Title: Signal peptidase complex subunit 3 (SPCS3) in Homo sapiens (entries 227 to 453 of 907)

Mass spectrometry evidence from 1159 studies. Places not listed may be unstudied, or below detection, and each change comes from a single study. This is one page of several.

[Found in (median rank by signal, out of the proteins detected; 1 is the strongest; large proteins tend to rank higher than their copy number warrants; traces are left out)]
  gastric cancer cell lines [rank 1700 of 7500 (1 study)]
  cardiac microtissue [rank 1100 of 3300 (1 study)]
  pancreatic tumor epithelium [rank 1100 of 3200 (1 study)]
  NCI-H2030 cells [rank 1500 of 5600 (2 studies, 1400 to 1500)]
  bronchial epithelial cells [rank 1200 of 3700 (3 studies, 880 to 3600)]
  pheochromocytoma cells [rank 1200 of 3600 (1 study)]
  HGEK-16 gingival keratinocytes (Homo sapiens with Aggregatibacter actinomycetemcomitans) [rank 1100 of 3300 (1 study)]
  SH-SY5Y cells [rank 1700 of 7500 (12 studies, middle half 1400 to 2100)]
  lung [rank 1200 of 3900 (8 studies, middle half 1000 to 1400)]
  glioblastoma cells [rank 1600 of 6400 (5 studies, 1100 to 3200)]
  blood neutrophils [rank 1200 of 3800 (9 studies, middle half 870 to 1400)]
  hepatocyte spheroids [rank 1100 of 3200 (3 studies, 830 to 1400)]
  H460 cells [rank 1400 of 4800 (2 studies, 1300 to 1500)]
  LN-18 cells [rank 940 of 2300 (1 study)]
  iPSC-derived podocytes [rank 1200 of 3400 (1 study)]
  293T cells [rank 1700 of 7600 (1 study)]
  hematopoietic stem cells [rank 1200 of 3500 (1 study)]
  OCI-AML3 cells [rank 1300 of 4300 (3 studies, 1300 to 2500)]
  MEL202 R625G-DEG cells [rank 1800 of 7900 (1 study)]
  liver [rank 1400 of 4800 (17 studies, middle half 960 to 2000)]
  ABC-1 cells [rank 1200 of 3300 (1 study)]
  LNCaP cells [rank 1600 of 6100 (6 studies, 1000 to 2500)]
  BT-474 cells [rank 1800 of 7700 (2 studies, 1200 to 2300)]
  293T cells (Homo sapiens with Severe acute respiratory syndrome coronavirus 2) [rank 1800 of 7600 (1 study)]
  pancreas [rank 1000 of 2600 (7 studies, 70 to 1300)]
  glioblastoma stem cells [rank 1000 of 2500 (1 study)]
  mature monocyte-derived dendritic cells [rank 1300 of 3800 (1 study)]
  A549 cells (Homo sapiens with Influenza A virus) [rank 1700 of 7100 (4 studies, 1000 to 3900)]
  Huh-7 Lunet cells [rank 1100 of 2700 (1 study)]
  HCC1937 cells [rank 1300 of 4100 (1 study)]
  HGEK-16 gingival keratinocytes (Homo sapiens with Aggregatibacter aphrophilus) [rank 1200 of 3300 (1 study)]
  mature monocyte-derived dendritic cells (Homo sapiens with human herpesvirus 1) [rank 1300 of 3800 (1 study)]
  monocytes (Homo sapiens with Zika virus) [rank 1100 of 2800 (1 study)]
  N/TERT keratinocytes [rank 1400 of 4700 (1 study)]
  trophectoderm-like cells [rank 1900 of 8600 (1 study)]
  amnion [rank 940 of 2100 (1 study)]
  epidermal keratinocytes [rank 1200 of 3400 (2 studies, 650 to 1700)]
  MCF10A cells [rank 1600 of 6300 (7 studies, 95 to 2600)]
  AML blasts [rank 1600 of 5800 (2 studies, 600 to 2600)]
  neutrophils [rank 1200 of 3100 (4 studies, 1000 to 1400)]
  iPSC-derived microglia [rank 1400 of 4800 (4 studies, 1200 to 2400)]
  MAST109 cells [rank 2000 of 8700 (1 study)]
  coronary artery smooth muscle cells [rank 1300 of 3600 (2 studies, 1200 to 1300)]
  colon mucosa [rank 1400 of 4600 (2 studies, 1200 to 1600)]
  SW480 cells [rank 1800 of 6900 (7 studies, 560 to 2300)]
  colon cancer cells [rank 1600 of 6100 (1 study)]
  MEG-01 cells [rank 1800 of 7300 (2 studies, 1000 to 2600)]
  skull [rank 1400 of 4200 (2 studies, 1100 to 1700)]
  astrocytes [rank 1300 of 4000 (3 studies, 820 to 1500)]
  NT2 cells [rank 1700 of 6100 (2 studies, 1400 to 1900)]
  PC-3 cells [rank 1700 of 6400 (9 studies, middle half 1500 to 2300)]
  NCI-H1650 cells [rank 1200 of 3300 (1 study)]
  bone marrow stromal stem cells [rank 1300 of 3700 (1 study)]
  SKOV3-IP1 cells [rank 1700 of 6300 (1 study)]
  RERF-LC-KJ cells [rank 1200 of 3300 (1 study)]
  aortic endothelial cells [rank 1700 of 6100 (2 studies, 1100 to 2300)]
  HBLAK cells [rank 1100 of 2400 (1 study)]
  SUM159PT cells [rank 1600 of 5600 (5 studies, 800 to 3200)]
  kidney organoids [rank 1300 of 3800 (2 studies, 820 to 1800)]
  semen [rank 910 of 1800 (1 study)]
  CD8+ T cells [rank 1100 of 2600 (3 studies, 500 to 1200)]
  NIH:OVCAR-3 cells [rank 1500 of 4900 (1 study)]
  C3A cells [rank 1300 of 3400 (1 study)]
  skin mast cells [rank 1200 of 2900 (1 study)]
  UMRC-2 cells [rank 1100 of 2400 (1 study)]
  Huh7 cells (Homo sapiens with Poliovirus) [rank 910 of 1800 (1 study)]
  A375 cells [rank 1700 of 6000 (13 studies, middle half 1400 to 2000)]
  THP-1 cells (Homo sapiens with Semliki Forest virus) [rank 1500 of 4900 (1 study)]
  KGN cells [rank 1400 of 4100 (3 studies, 1100 to 1700)]
  NCI-H292 cells [rank 1700 of 6000 (1 study)]
  activated CD4+ T cells [rank 1300 of 3400 (1 study)]
  DU145 cells [rank 1700 of 6200 (2 studies, 1500 to 1900)]
  astrocytes (Homo sapiens with Human immunodeficiency virus 1 with Severe acute respiratory syndrome coronavirus 2) [rank 1600 of 5600 (1 study)]
  LN-229 cells [rank 1200 of 2900 (1 study)]
  left ventricle myocardium [rank 1200 of 2800 (1 study)]
  dermal lymphatic endothelial cells [rank 1500 of 4600 (1 study)]
  OVSAHO cells [rank 1600 of 5000 (1 study)]
  SF188 cells [rank 1200 of 2800 (1 study)]
  iPSC-derived midbrain progenitor cells [rank 1800 of 6700 (1 study)]
  NCI-H23 cells [rank 1700 of 6100 (2 studies, 1100 to 2300)]
  Huh7 xenograft tumor (Homo sapiens with Mus musculus) [rank 1500 of 4400 (1 study)]
  gingival crevicular fluid (Homo sapiens with microbial community) [rank 1100 of 2500 (1 study)]
  HLE-B3 cells [rank 1500 of 4600 (1 study)]
  hepatocyte-like cells [rank 1300 of 3300 (1 study)]
  adipose tissue mast cells [rank 1200 of 3000 (1 study)]
  KURAMOCHI cells [rank 1600 of 5100 (1 study)]
  kidney [rank 1300 of 3200 (3 studies, 1000 to 2200)]
  colon organoids [rank 1600 of 5400 (2 studies, 1100 to 2100)]
  MDA-MB-415 cells [rank 1400 of 4000 (1 study)]
  DKFZ-BT66 cells [rank 1700 of 5700 (1 study)]
  KCNR cells [rank 2100 of 8700 (1 study)]
  induced regulatory T cells [rank 1300 of 3500 (1 study)]
  podocytes [rank 1200 of 2700 (2 studies, 1100 to 1200)]
  ovarian tumor [rank 1900 of 7300 (3 studies, 1300 to 2400)]
  stem cell-derived cardiomyocyte aggregates [rank 1400 of 4000 (1 study)]
  SK-OV-3 cells [rank 1600 of 4900 (2 studies, 1500 to 1700)]
  ileum [rank 1400 of 3500 (1 study)]
  TIG-3 cells [rank 1900 of 6700 (1 study)]
  HMC3 cells [rank 2100 of 8100 (2 studies, 1200 to 2900)]
  HGEK-16 gingival keratinocytes (Homo sapiens with Aggregatibacter aphrophilus with Aggregatibacter actinomycetemcomitans) [rank 1300 of 3300 (1 study)]
  DLD-1 cells [rank 1700 of 5600 (6 studies, 990 to 2400)]
  pelvis [rank 1700 of 5400 (1 study)]
  KM12SM cells [rank 1900 of 6700 (1 study)]
  imBMEP-A cells [rank 1400 of 3500 (1 study)]
  skin-derived mast cells [rank 1500 of 4100 (1 study)]
  adipose-derived stem cells [rank 1300 of 3100 (1 study)]
  ES-2 cells [rank 1600 of 4800 (1 study)]
  astrocytes (Homo sapiens with Severe acute respiratory syndrome coronavirus 2) [rank 1700 of 5600 (1 study)]
  embryonic stem cells [rank 2000 of 7100 (6 studies, 870 to 3900)]
  Capan-2 cells [rank 1400 of 3600 (2 studies, 1300 to 1500)]
  medulloblastoma tumor [rank 2100 of 8300 (1 study)]
  NUGC-4 cells [rank 1100 of 2300 (1 study)]
  NCI-H929 cells [rank 2200 of 8500 (1 study)]
  NCH82 cells [rank 1200 of 2600 (1 study)]
  HGEK-16 gingival keratinocytes [rank 1300 of 3100 (1 study)]
  peripheral blood AML blasts [rank 1700 of 5500 (1 study)]
  pancreatic stroma [rank 1100 of 2000 (1 study)]
  AML cells [rank 1800 of 5800 (4 studies, 640 to 2200)]
  metastatic pancreatic ductal adenocarcinoma tumor [rank 2000 of 7000 (1 study)]
  SW620 cells [rank 1900 of 6700 (4 studies, 620 to 2500)]
  MDA-MB-231-LM2 cells [rank 1800 of 5600 (1 study)]
  naive T cells [rank 1800 of 5400 (1 study)]
  SK-N-BE(2) cells [rank 1900 of 6600 (2 studies, 1200 to 2700)]
  T-REx-293 cells [rank 2000 of 7100 (2 studies, 1800 to 2200)]
  terminal ileum [rank 940 of 1500 (1 study)]
  Huh7 cells (Homo sapiens with MERS coronavirus) [rank 2000 of 6900 (1 study)]
  BEAS-2B cells [rank 1700 of 5100 (2 studies, 1500 to 2000)]
  JSQ-3 cells [rank 1400 of 3300 (1 study)]
  2-cell embryo [rank 1900 of 6100 (1 study)]
  tonsil [rank 1400 of 3600 (2 studies, 1100 to 1800)]
  SK-HEP-1 cells [rank 1500 of 3600 (1 study)]
  NALM-6 cells [rank 2200 of 8100 (1 study)]
  myoblasts (Homo sapiens with Zika virus) [rank 1400 of 3300 (1 study)]
  MKN45 cells [rank 1200 of 2400 (1 study)]
  HFFF2 cells (Homo sapiens with Human betaherpesvirus 5) [rank 2000 of 6800 (1 study)]
  WI-38 cells [rank 1200 of 2500 (1 study)]
  blood platelets [rank 1400 of 3200 (3 studies, 1300 to 2800)]
  A549 cells [rank 2000 of 6700 (22 studies, middle half 1500 to 2400)]
  OE33 cells [rank 1800 of 5500 (1 study)]
  UM-UC-3 cells [rank 1600 of 4100 (2 studies, 1500 to 1700)]
  Calu-3 cells (Homo sapiens with Severe acute respiratory syndrome coronavirus 2) [rank 2100 of 7400 (4 studies, 890 to 3600)]
  SU.86.86 cells [rank 2200 of 7900 (1 study)]
  RMG-1 cells [rank 1200 of 2500 (1 study)]
  T47D cells [rank 1700 of 4700 (6 studies, 690 to 2700)]
  Mono-Mac-6 cells [rank 1900 of 6000 (1 study)]
  fibroblasts (Homo sapiens with Human betaherpesvirus 5) [rank 2000 of 6900 (1 study)]
  HepaRG cells [rank 1200 of 2400 (1 study)]
  peripheral blood leukemia cells [rank 1800 of 5600 (3 studies, 1700 to 1900)]
  organotypic epidermis [rank 2000 of 6700 (1 study)]
  HCT116 cells [rank 1900 of 5900 (24 studies, middle half 1300 to 2400)]
  diffuse intrinsic pontine glioma cells [rank 1500 of 3800 (1 study)]
  lymphoma cell lines [rank 2400 of 9100 (1 study)]
  CD4+CCR6+ T cells [rank 1800 of 5000 (1 study)]
  melanoma [rank 2100 of 7300 (3 studies, 1100 to 3100)]
  451Lu cells [rank 1600 of 4000 (1 study)]
  iPSC-derived neural cells [rank 2300 of 8300 (1 study)]
  U2OS cells [rank 1700 of 4800 (20 studies, middle half 1200 to 2100)]
  craniopharyngioma [rank 1500 of 3600 (1 study)]
  urinary bladder [rank 1700 of 4600 (1 study)]
  PL-21 cells [rank 1900 of 5700 (1 study)]
  memory T cells [rank 1900 of 5500 (1 study)]
  platelets [rank 1500 of 3500 (5 studies, 330 to 1900)]
  kidney tubular epithelial cells [rank 2400 of 9200 (1 study)]
  SD-1 cells [rank 1900 of 5700 (1 study)]
  BPH1 cells [rank 1000 of 1600 (1 study)]
  MIA PaCa-2 cells [rank 2000 of 6100 (9 studies, middle half 1500 to 2700)]
  MM6 cells [rank 2000 of 5900 (1 study)]
  tear fluid [rank 1400 of 3000 (5 studies, 660 to 2200)]
  induced neurons [rank 2000 of 5900 (5 studies, 780 to 3600)]
  cortical organoids [rank 1800 of 4900 (1 study)]
  THP-1 cells (Homo sapiens with Mycobacterium marinum) [rank 1400 of 3100 (1 study)]
  cartilage chondrocytes [rank 1400 of 3100 (1 study)]
  Huh7 cells (Homo sapiens with Severe acute respiratory syndrome coronavirus 2) [rank 2000 of 5900 (2 studies, 1500 to 2400)]
  CFPAC-1 cells [rank 1200 of 2200 (2 studies)]
  peripheral blood mononuclear cells [rank 2000 of 5900 (5 studies, 510 to 2600)]
  ovary [rank 1600 of 3600 (2 studies, 1200 to 2000)]
  bone marrow mesenchymal progenitor cells [rank 1500 of 3500 (1 study)]
  HaCaT cells [rank 1800 of 4900 (6 studies, 670 to 3400)]
  brown adipocytes [rank 1500 of 3100 (1 study)]
  HPNE cells [rank 1900 of 4900 (1 study)]
  meningioma [rank 1200 of 2100 (1 study)]
  NB4 cells [rank 1900 of 4900 (2 studies, 1300 to 2400)]
  MDA-MB-231 cells [rank 1800 of 4900 (31 studies, middle half 1300 to 2400)]
  A549-ACE2 cells (Homo sapiens with Severe acute respiratory syndrome-related coronavirus) [rank 2000 of 5700 (1 study)]
  adrenal gland [rank 2000 of 5600 (2 studies, 1100 to 2900)]
  HEK293T cells [rank 2000 of 5600 (36 studies, middle half 1200 to 3100)]
  ML-2 cells [rank 2000 of 5800 (1 study)]
  colorectal cancer organoids [rank 2100 of 6300 (2 studies, 1300 to 2900)]
  epidermis [rank 1300 of 2200 (2 studies, 1100 to 1400)]
  PLB-985 cells [rank 2100 of 5900 (1 study)]
  RPE1 cells [rank 1700 of 3800 (4 studies, 1500 to 2500)]
  mesenchymal stem cells [rank 1900 of 5100 (4 studies, 260 to 3900)]
  ChiPS4 cells [rank 1700 of 3900 (1 study)]
  HD-MB03 cells [rank 1800 of 4300 (2 studies, 1400 to 2100)]
  C1R cells [rank 1300 of 2200 (1 study)]
  IGROV1 cells [rank 1900 of 5200 (1 study)]
  U937 cells [rank 2100 of 5800 (5 studies, 1400 to 3100)]
  A375R cells [rank 2100 of 5600 (1 study)]
  DAOY cells [rank 2100 of 5900 (2 studies, 2000 to 2200)]
  NB1 cells [rank 2500 of 8300 (2 studies, 1900 to 3100)]
  HPAF-II cells [rank 1700 of 3800 (2 studies, 1600 to 1800)]
  circulating osteoprogenitor cells [rank 1500 of 2900 (1 study)]
  PNT1A cells [rank 2000 of 5300 (1 study)]
  carotid atherosclerotic plaque [rank 1800 of 4400 (1 study)]
  oral squamous cell carcinoma [rank 1900 of 4600 (1 study)]
  myoblasts [rank 1600 of 3400 (1 study)]
  thyroid [rank 1300 of 2200 (1 study)]
  honeycomb cyst airway [rank 1600 of 3500 (1 study)]
  placenta [rank 1200 of 2000 (2 studies, 1000 to 1500)]
  UT-7 cells [rank 2100 of 5900 (1 study)]
  A549-ACE2 cells [rank 2100 of 5700 (3 studies, 2000 to 2500)]
  HMEC-1 cells [rank 1600 of 3300 (1 study)]
  thymus [rank 1500 of 3100 (1 study)]
  Huh7 cells (Homo sapiens with Zika virus) [rank 1200 of 1800 (1 study)]
  olfactory neuroepithelial cells [rank 1500 of 2900 (1 study)]
  VCaP cells [rank 2200 of 6300 (2 studies, 1400 to 3000)]
  foreskin fibroblasts [rank 1500 of 3000 (3 studies, 1400 to 3500)]
  Hs 578T cells [rank 2100 of 5800 (1 study)]
  HFFF2 cells [rank 2300 of 6700 (1 study)]
  epidermis of skin equivalent [rank 1700 of 3700 (1 study)]
  breast tumor [rank 1800 of 4100 (7 studies, 790 to 2300)]
  HEL92.1.7 cells [rank 2200 of 5800 (1 study)]
  ARPE-19 cells [rank 2300 of 6600 (2 studies, 980 to 3600)]
  OVCAR-8 cells [rank 1800 of 4100 (2 studies, 1400 to 2300)]
  anterior lens capsule [rank 2100 of 5500 (1 study)]
  medulloblastoma [rank 2500 of 7700 (2 studies, 2100 to 2900)]
  lung alveoli [rank 1200 of 1700 (1 study)]